# mrt4 Ribosome assembly factor mrt4, Schizosaccharomyces pombe [Q9USZ6]

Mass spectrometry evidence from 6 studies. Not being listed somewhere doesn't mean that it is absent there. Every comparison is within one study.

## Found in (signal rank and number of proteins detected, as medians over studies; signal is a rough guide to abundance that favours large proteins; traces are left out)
* cultured cells: #730 of 2400 (3 studies, 720 to 990)

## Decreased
* Schizosaccharomyces pombe whole-cell lysates; phosphate-free medium for 4 h vs before starvation: 1.5x
* Schizosaccharomyces pombe whole-cell lysates; phosphate-free medium for 8 h vs before starvation: 2.2x
* Schizosaccharomyces pombe whole-cell lysates; phosphate-free medium for 12 h vs before starvation: 2.2x
* Schizosaccharomyces pombe whole-cell lysates; phosphate-free medium for 24 h vs before starvation: 2.4x

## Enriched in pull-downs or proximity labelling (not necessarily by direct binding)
* anti-GFP pull-downs from fission yeast cells; Hap2-GFP pull-down vs untagged control: 4.8x (n=3)
* Protein A pull-downs from Schizosaccharomyces pombe cells; Bin3-Protein A pull-down vs untagged control pull-down: quantified only in Bin3 bait (n=2)